Oxalosuccinic acid

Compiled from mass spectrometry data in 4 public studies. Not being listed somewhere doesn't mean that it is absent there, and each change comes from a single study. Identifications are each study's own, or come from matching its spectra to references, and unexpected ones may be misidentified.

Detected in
platelets (Homo sapiens); 1 study
liver (Mus musculus); 1 study
liver (Rattus norvegicus); 1 study
urine (Rattus norvegicus); 1 study